GLYMA_03G176400 – ATP phosphoribosyltransferase, Glycine max

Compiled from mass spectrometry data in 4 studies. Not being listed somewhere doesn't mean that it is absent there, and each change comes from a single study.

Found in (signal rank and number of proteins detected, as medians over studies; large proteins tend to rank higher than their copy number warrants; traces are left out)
  leaf (Glycine max with Tetranychus urticae)	no. 320 of 840 (1 study)
  root	no. 820 of 5500 (1 study)
  leaf	no. 700 of 1800 (3 studies, 270 to 950)

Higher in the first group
  low phosphate vs high phosphate — first trifoliate leaves of soybean (Williams 82) seedlings grown hydroponically — 1.5-fold (n=3)